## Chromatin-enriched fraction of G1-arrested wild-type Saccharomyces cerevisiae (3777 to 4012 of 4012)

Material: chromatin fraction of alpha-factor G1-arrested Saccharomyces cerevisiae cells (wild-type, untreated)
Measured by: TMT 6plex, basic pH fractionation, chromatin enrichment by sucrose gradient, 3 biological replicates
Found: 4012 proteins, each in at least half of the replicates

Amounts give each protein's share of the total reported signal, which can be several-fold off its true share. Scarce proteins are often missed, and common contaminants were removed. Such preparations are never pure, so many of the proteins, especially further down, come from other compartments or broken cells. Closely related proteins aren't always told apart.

| gene | name | abundance (ppm) | usual location |
| --- | --- | --- | --- |
| BIT61 | Target of rapamycin complex 2 subunit BIT61 | 7.5 | cell membrane and vacuole |
| LOT5 | Protein LOT5 | 7.5 | cytoplasm and nucleus |
| YDR391C | Uncharacterized protein YDR391C | 7.5 | cytoplasm and nucleus |
| RMP1 | Ribonuclease MRP protein subunit RMP1 | 7.4 | membrane and cytoplasm |
| SSK22 | Serine/threonine-protein kinase SSK22 | 7.3 |  |
| LDH1 | Lipid droplet hydrolase 1 | 7.3 | lipid droplet |
| MKS1 | Negative regulator of RAS-cAMP pathway | 7.3 | nucleus |
| MDH1 | Malate dehydrogenase, mitochondrial | 7.3 | mitochondrion |
| POC4 | Proteasome chaperone 4 | 7.3 | cytoplasm |
| LSM6 | LSM complex subunit LSM6 | 7.2 | cytoplasm and nucleus |
| HIP1 | Histidine permease | 7.2 | membrane |
| DAT1 | Oligo(A)/oligo(T)-binding protein | 7.2 |  |
| GET2 | Golgi to ER traffic protein 2 | 7.2 | endoplasmic reticulum and Golgi |
| YDL177C | IMPACT family member YDL177C | 7.2 |  |
| TDA10 | Probable ATP-dependent kinase TDA10 | 7.1 | cytoplasm and nucleus |
| PUS9 | tRNA pseudouridine(32) synthase, mitochondrial | 7 | mitochondrion |
| QCR6 | Cytochrome b-c1 complex subunit 6, mitochondrial | 7 | mitochondrion |
| OST6 | Dolichyl-diphosphooligosaccharide--protein glycosyltransferase subunit OST6 | 7 | endoplasmic reticulum |
| MSG5 | Tyrosine-protein phosphatase MSG5 | 7 |  |
| UIP5 | Protein UIP5 | 6.9 | nucleus |
| YPL247C | WD repeat-containing protein YPL247C | 6.9 | cytoplasm and nucleus |
| SNZ1 | Pyridoxal 5'-phosphate synthase subunit SNZ1 | 6.9 |  |
| THI6 | Thiamine biosynthetic bifunctional enzyme | 6.8 |  |
| HER2 | Glutamyl-tRNA(Gln) amidotransferase subunit A, mitochondrial | 6.8 | mitochondrion |
| RRD2 | Serine/threonine-protein phosphatase 2A activator 2 | 6.8 | cytoplasm |
| CWC23 | Pre-mRNA-splicing factor CWC23 | 6.8 | cytoplasm and nucleus |
| SLI1 | N-acetyltransferase SLI1 | 6.8 | endoplasmic reticulum |
| SKN1 | Beta-glucan synthesis-associated protein SKN1 | 6.8 | membrane |
| GID7 | GID complex subunit 7 | 6.7 | nucleus and cytoplasm |
| YJR141W | Uncharacterized protein YJR141W | 6.7 |  |
| YAT1 | Putative mitochondrial carnitine O-acetyltransferase | 6.7 | mitochondrion |
| SDC1 | COMPASS component SDC1 | 6.7 | nucleus |
| IRE1 | Serine/threonine-protein kinase/endoribonuclease IRE1 | 6.6 | endoplasmic reticulum |
| MDM10 | Mitochondrial distribution and morphology protein 10 | 6.6 | mitochondrion |
| VIK1 | Spindle pole body-associated protein VIK1 | 6.6 | cytoplasm and cytoskeleton |
| YDR286C | Glutaredoxin-like protein YDR286C | 6.6 |  |
| YHR078W | Uncharacterized protein YHR078W | 6.6 | membrane |
| DAD2 | DASH complex subunit DAD2 | 6.6 | nucleus and cytoplasm |
| ATG21 | Autophagy-related protein 21 | 6.5 | cytoplasm and vacuole |
| MCD4 | GPI ethanolamine phosphate transferase 1 | 6.5 | endoplasmic reticulum and Golgi |
| THI20 | Hydroxymethylpyrimidine/phosphomethylpyrimidine kinase THI20 | 6.5 |  |
| ENV7 | Serine/threonine-protein kinase ENV7 | 6.5 | vacuole |
| RAD59 | DNA repair protein RAD59 | 6.4 | nucleus |
| EXG2 | Glucan 1,3-beta-glucosidase 2 | 6.4 | cell membrane |
| FMP40 | Protein adenylyltransferase SelO, mitochondrial | 6.4 | mitochondrion |
| BNA2 | Indoleamine 2,3-dioxygenase | 6.4 |  |
| TAX4 | Protein TAX4 | 6.4 |  |
| STE14 | Protein-S-isoprenylcysteine O-methyltransferase | 6.4 | endoplasmic reticulum |
| LGE1 | Transcriptional regulatory protein LGE1 | 6.3 | nucleus |
| RRG7 | Required for respiratory growth protein 7, mitochondrial | 6.3 | mitochondrion |
| CDD1 | Cytidine deaminase | 6.3 |  |
| TUL1 | Transmembrane E3 ubiquitin-protein ligase 1 | 6.2 | Golgi |
| PMT6 | Dolichyl-phosphate-mannose--protein mannosyltransferase 6 | 6.2 | endoplasmic reticulum |
| SHU2 | Suppressor of hydroxyurea sensitivity protein 2 | 6.2 | nucleus |
| APP1 | Phosphatidate phosphatase APP1 | 6.2 | cytoplasm and cytoskeleton |
| HOF1 | Cytokinesis protein 2 | 6.2 | cytoplasm and cytoskeleton |
| YBL081W | Uncharacterized protein YBL081W | 6.2 |  |
| RPE1 | Ribulose-phosphate 3-epimerase | 6.2 | cytoplasm |
| UPS3 | Protein UPS3, mitochondrial | 6.1 | mitochondrion |
| CBS2 | Cytochrome B translational activator CBS2 | 6.1 | mitochondrion |
| REV1 | DNA repair protein REV1 | 6.1 | nucleus and mitochondrion |
| VID28 | GID complex subunit 5 | 6 | nucleus and cytoplasm |
| SPO11 | Meiosis-specific protein SPO11 | 6 | nucleus and chromosome |
| BST1 | GPI inositol-deacylase | 6 | endoplasmic reticulum |
| FMP33 | Mitochondrial membrane protein FMP33 | 5.9 | mitochondrion |
| PEP4 | Saccharopepsin | 5.9 | vacuole |
| CDC26 | Anaphase-promoting complex subunit CDC26 | 5.9 | nucleus |
| YMR090W | UPF0659 protein YMR090W | 5.9 | cytoplasm |
| PRP18 | Pre-mRNA-splicing factor 18 | 5.8 | nucleus |
| VPS28 | Vacuolar protein sorting-associated protein 28 | 5.8 | cytoplasm and endosome |
| LAS1 | Protein LAS1 | 5.8 | nucleus and mitochondrion |
| TUB4 | Tubulin gamma chain | 5.8 | cytoplasm and cytoskeleton |
| MHT1 | Homocysteine S-methyltransferase 1 | 5.8 | cytoplasm |
| DXO1 | Decapping and exoribonuclease protein 1 | 5.8 | cytoplasm |
| CWC21 | Pre-mRNA-splicing factor CWC21 | 5.8 | cytoplasm and nucleus |
| RNY1 | Ribonuclease T2-like | 5.8 | vacuole and cytoplasm |
| TAD1 | tRNA-specific adenosine deaminase 1 | 5.8 |  |
| CHO1 | CDP-diacylglycerol--serine O-phosphatidyltransferase | 5.7 | microsome membrane and endoplasmic reticulum |
| CFD1 | Cytosolic Fe-S cluster assembly factor CFD1 | 5.7 | cytoplasm |
| COS9 | Protein COS9 | 5.7 | membrane |
| SIP2 | SNF1 protein kinase subunit beta-2 | 5.7 | cytoplasm and cell membrane |
| NNF1 | Kinetochore-associated protein NNF1 | 5.7 | nucleus and chromosome |
| VNX1 | Low affinity vacuolar monovalent cation/H(+) antiporter | 5.7 | vacuole |
| RGD3 | Rho-GTPase-activating protein RGD3 | 5.6 | cytoplasmic vesicle membrane and cell membrane |
| UGX2 | Protein UGX2 | 5.6 |  |
| LEU5 | Mitochondrial carrier protein LEU5 | 5.5 | mitochondrion |
| PDC6 | Pyruvate decarboxylase isozyme 3 | 5.5 | cytoplasm |
| YNG2 | Chromatin modification-related protein YNG2 | 5.5 | nucleus |
| CSL4 | Exosome complex component CSL4 | 5.5 | cytoplasm and nucleus |
| CBP4 | Assembly factor CBP4 | 5.4 | mitochondrion |
| MCH4 | Probable transporter MCH4 | 5.4 | membrane |
| UBC5 | Ubiquitin-conjugating enzyme E2-16 kDa | 5.4 |  |
| YSC83 | UPF0744 protein YSC83 | 5.4 | mitochondrion |
| YNL035C | Uncharacterized WD repeat-containing protein YNL035C | 5.3 |  |
| RIM13 | Calpain-like protease 1 | 5.3 |  |
| GPI10 | GPI mannosyltransferase 3 | 5.3 | endoplasmic reticulum |
| ATS1 | Protein KTI13 | 5.3 | cytoplasm |
| PIB1 | E3 ubiquitin-protein ligase PIB1 | 5.3 | endosome membrane and vacuole |
| CHS2 | Chitin synthase 2 | 5.2 | membrane |
| YDR541C | Putative uncharacterized oxidoreductase YDR541C | 5.2 |  |
| SSA3 | Heat shock protein SSA3 | 5.2 | cytoplasm |
| STE2 | Pheromone alpha factor receptor | 5.2 | cell membrane |
| NRG2 | Probable transcriptional regulator NRG2 | 5.1 | nucleus |
| AAR2 | A1 cistron-splicing factor AAR2 | 5.1 | cytoplasm and nucleus |
| LAC1 | Ceramide synthase LAC1 | 5.1 | endoplasmic reticulum |
| YHR131C | PH domain-containing protein YHR131C | 5.1 | cytoplasm |
| SEN2 | tRNA-splicing endonuclease subunit SEN2 | 5.1 | nucleus and endomembrane system |
| VAC17 | vacuole-related protein 17 | 5.1 | vacuole |
| ATG27 | Autophagy-related protein 27 | 5.1 | cytoplasmic vesicle membrane and Golgi |
| SND1 | SRP-independent targeting protein 1 | 5 | cytoplasm |
| YOL036W | Uncharacterized protein YOL036W | 5 |  |
| YDR306C | F-box protein YDR306C | 4.9 |  |
| IZH1 | ADIPOR-like receptor IZH1 | 4.8 | endoplasmic reticulum |
| YPT11 | GTP-binding protein YPT11 | 4.7 | endoplasmic reticulum and bud tip |
| UBX7 | UBX domain-containing protein 7 | 4.7 | endoplasmic reticulum |
| RTT109 | Histone acetyltransferase RTT109 | 4.7 | nucleus |
| SSN8 | RNA polymerase II holoenzyme cyclin-like subunit | 4.7 | nucleus |
| GUT1 | Glycerol kinase | 4.5 |  |
| ADR1 | Regulatory protein ADR1 | 4.5 | nucleus |
| ACS1 | Acetyl-coenzyme A synthetase 1 | 4.5 | microsome and cytoplasm |
| MET32 | Transcriptional regulator MET32 | 4.5 | cytoplasm and nucleus |
| GCG1 | Glutathione-specific gamma-glutamylcyclotransferase | 4.5 | cytoplasm and nucleus |
| ECM9 | Protein ECM9 | 4.4 |  |
| BOL3 | BolA-like protein 3 | 4.4 | mitochondrion |
| YHR112C | Uncharacterized trans-sulfuration enzyme YHR112C | 4.4 |  |
| CUP1-2 | Copper metallothionein 1-2 | 4.3 |  |
| LAA2 | Clathrin adapter accessory protein LAA2 | 4.3 | cytoplasmic vesicle and clathrin-coated vesicle |
| YTH1 | mRNA 3'-end-processing protein YTH1 | 4.2 | nucleus |
| MMR1 | Mitochondrial MYO2 receptor-related protein 1 | 4.2 | bud tip and bud neck |
| YHR138C | Uncharacterized protein YHR138C | 4.2 |  |
| APC9 | Anaphase-promoting complex subunit 9 | 4.2 | cytoplasm and nucleus |
| MSC1 | Meiotic sister chromatid recombination protein 1 | 4.2 |  |
| RCN1 | Calcipressin-like protein | 4.1 |  |
| RNH201 | Ribonuclease H2 subunit A | 4.1 | cytoplasm and nucleus |
| SPC19 | DASH complex subunit SPC19 | 4.1 | nucleus and cytoplasm |
| RMD6 | Sporulation protein RMD6 | 4.1 | peroxisome |
| SNZ3 | Probable pyridoxal 5'-phosphate synthase subunit SNZ3 | 4.1 |  |
| FEN2 | Pantothenate transporter FEN2 | 4.1 | cell membrane |
| PPH21 | Serine/threonine-protein phosphatase PP2A-1 catalytic subunit | 4.1 |  |
| CCC1 | Protein CCC1 | 4.1 | Golgi and vacuole |
| MAK31 | N-alpha-acetyltransferase 38, NatC auxiliary subunit | 4 |  |
| LAM5 | Membrane-anchored lipid-binding protein LAM5 | 4 | endoplasmic reticulum |
| MED4 | Mediator of RNA polymerase II transcription subunit 4 | 3.9 | nucleus |
| YGP1 | Protein YGP1 | 3.9 | secreted |
| UBP9 | Ubiquitin carboxyl-terminal hydrolase 9 | 3.9 |  |
| MRS3 | Mitochondrial RNA-splicing protein MRS3 | 3.9 | mitochondrion |
| YNR068C | Uncharacterized protein YNR068C | 3.9 |  |
| LYP1 | Lysine-specific permease | 3.8 | membrane |
| COX16 | Cytochrome c oxidase assembly protein COX16, mitochondrial | 3.8 | mitochondrion |
| EXG1 | Glucan 1,3-beta-glucosidase I/II | 3.7 | secreted and cell wall |
| VFA1 | VPS4-associated protein 1 | 3.7 | cytoplasm and endosome |
| RAV2 | Regulator of V-ATPase in vacuolar membrane protein 2 | 3.6 | cytoplasm and early endosome membrane |
| HEM14 | Protoporphyrinogen oxidase | 3.6 | mitochondrion |
| PLB1 | Lysophospholipase 1 | 3.6 | cell membrane |
| ISN1 | IMP-specific 5'-nucleotidase 1 | 3.6 |  |
| OAZ1 | Ornithine decarboxylase antizyme | 3.6 |  |
| MRX3 | MIOREX complex component 3 | 3.4 | mitochondrion |
| RGA1 | Rho-type GTPase-activating protein 1 | 3.4 |  |
| CAF20 | Cap-associated protein CAF20 | 3.3 | cytoplasm |
| ILM1 | Protein ILM1 | 3.3 | endoplasmic reticulum |
| YNL165W | Uncharacterized protein YNL165W | 3.3 |  |
| COS10 | Protein COS10 | 3.2 | membrane |
| TIM11 | ATP synthase subunit e, mitochondrial | 3.2 | mitochondrion |
| TY2B-B | Transposon Ty2-B Gag-Pol polyprotein | 3.2 | cytoplasm and nucleus |
| YOR289W | Uncharacterized protein YOR289W | 3.1 |  |
| PSR2 | Probable phosphatase PSR2 | 3.1 | cell membrane |
| COT1 | Vacuolar zinc transporter COT1 | 3 | vacuole |
| MEP1 | Ammonium transporter MEP1 | 3 | membrane |
| RIM15 | Serine/threonine-protein kinase RIM15 | 3 | cytoplasm and nucleus |
| RAF1 | Trans-acting factor D | 2.9 |  |
| OPT1 | Oligopeptide transporter 1 | 2.9 | cell membrane |
| PFD1 | Prefoldin subunit 1 | 2.9 | cytoplasm |
| MLH3 | DNA mismatch repair protein MLH3 | 2.8 | nucleus |
| ATG4 | Cysteine protease ATG4 | 2.8 | cytoplasm and nucleus |
| RAD14 | DNA repair protein RAD14 | 2.8 | nucleus |
| CIA1 | Cytosolic iron-sulfur protein assembly protein 1 | 2.7 | cytoplasm and nucleus |
| TDA1 | Serine/threonine-protein kinase TDA1 | 2.7 | cytoplasm and nucleus |
| HAC1 | Transcriptional activator HAC1 | 2.7 | nucleus |
| MPS1 | Serine/threonine-protein kinase MPS1 | 2.6 |  |
| NUT2 | Mediator of RNA polymerase II transcription subunit 10 | 2.6 | nucleus |
| MRPL36 | Large ribosomal subunit protein bL31m | 2.5 | mitochondrion |
| RGL1 | RHO1 GEF localizing protein 1 | 2.5 |  |
| YRF1-8 | Y' element ATP-dependent helicase protein 1 copy 8 | 2.4 |  |
| TPK1 | cAMP-dependent protein kinase type 1 | 2.4 | cytoplasm and nucleus |
| DFG5 | Mannan endo-1,6-alpha-mannosidase DFG5 | 2.3 | cell membrane |
| YIP1 | Protein transport protein YIP1 | 2.3 | endoplasmic reticulum and Golgi |
| PRC1 | Carboxypeptidase Y | 2.3 | vacuole |
| PTR3 | SPS-sensor component PTR3 | 2.2 | cell membrane |
| HSP30 | 30 kDa heat shock protein | 2.1 | membrane |
| PEX11 | Peroxisomal membrane protein PMP27 | 2.1 | peroxisome |
| MSB2 | Signaling mucin MSB2 | 2.1 | cell membrane |
| YPL191C | Ubiquitin carboxyl-terminal hydrolase MIY1 | 2.1 | cytoplasm |
| MCM16 | Inner kinetochore subunit MCM16 | 2.1 | nucleus and chromosome |
| FIG2 | Factor-induced gene 2 protein | 2 | secreted and cell wall |
| OCA6 | Putative tyrosine-protein phosphatase OCA6 | 2 | cytoplasm |
| GPM3 | Phosphoglycerate mutase 3 | 2 |  |
| GAT2 | Protein GAT2 | 2 |  |
| ICL1 | Isocitrate lyase | 1.9 | cytoplasm and secreted |
| FMP42 | Protein FMP42 | 1.9 | vacuole |
| VHS3 | Phosphopantothenoylcysteine decarboxylase subunit VHS3 | 1.9 |  |
| TY1A-BL | Transposon Ty1-BL Gag polyprotein | 1.7 | cytoplasm |
| URE2 | Transcriptional regulator URE2 | 1.7 | cytoplasm |
| SLM3 | Mitochondrial tRNA-specific 2-thiouridylase 1 | 1.7 | mitochondrion |
| ARF2 | ADP-ribosylation factor 2 | 1.6 | Golgi |
| HAP2 | Transcriptional activator HAP2 | 1.6 | nucleus |
| LCL3 | Probable endonuclease LCL3 | 1.6 | mitochondrion and membrane |
| TAZ1 | Tafazzin | 1.6 | mitochondrion |
| LNP1 | Endoplasmic reticulum junction formation protein lunapark | 1.6 | endoplasmic reticulum |
| SRD1 | Pre-rRNA-processing protein SRD1 | 1.6 | cytoplasm and nucleus |
| NTH2 | Probable trehalase | 1.5 |  |
| MEC3 | DNA damage checkpoint control protein MEC3 | 1.5 | nucleus |
| SPP382 | Pre-mRNA-splicing factor SPP382 | 1.5 | cytoplasm and nucleus |
| VAC7 | Vacuolar segregation protein 7 | 1.5 | vacuole |
| CIN1 | Chromosome instability protein 1 | 1.4 |  |
| RPS9A | Small ribosomal subunit protein uS4A | 1.4 | cytoplasm and nucleus |
| RAD18 | Postreplication repair E3 ubiquitin-protein ligase RAD18 | 1.4 | nucleus |
| VBA4 | Vacuolar basic amino acid transporter 4 | 1.4 | vacuole |
| AME1 | Inner kinetochore subunit AME1 | 1.3 | nucleus and chromosome |
| HAP5 | Transcriptional activator HAP5 | 1.2 | nucleus |
| MMM1 | Maintenance of mitochondrial morphology protein 1 | 1.2 | endoplasmic reticulum |
| VMA3 | V-type proton ATPase subunit c | 1.2 | vacuole |
| YNL046W | Uncharacterized endoplasmic reticulum membrane protein YNL046W | 1.2 | endoplasmic reticulum |
| ALG13 | UDP-N-acetylglucosamine transferase subunit ALG13 | 1.1 | endoplasmic reticulum |
| PAN6 | Pantoate--beta-alanine ligase | 1.1 | cytoplasm and nucleus |
| PSF2 | DNA replication complex GINS protein PSF2 | 1 | nucleus |
| MET8 | Siroheme biosynthesis protein MET8 | 1 |  |
| WSC2 | Cell wall integrity and stress response component 2 | 0.94 | cell membrane |
| SCD5 | Protein SCD5 | 0.9 | membrane |
| TRS33 | Trafficking protein particle complex subunit 33 | 0.79 | Golgi and endoplasmic reticulum |
| SPO73 | Sporulation-specific protein 73 | 0.75 | cytoplasm and prospore membrane |
| TDA11 | Topoisomerase I damage affected protein 11 | 0.74 | cytoplasm |
| YIL001W | Ankyrin repeat-containing protein YIL001W | 0.73 |  |
| RPN4 | Protein RPN4 | 0.66 | nucleus |
| YIH1 | Protein IMPACT homolog | 0.63 | cytoplasm and nucleus |
| MRX6 | MIOREX complex component 6 | 0.53 | mitochondrion |
| TLG2 | t-SNARE affecting a late Golgi compartment protein 2 | 0.52 | Golgi and endosome membrane |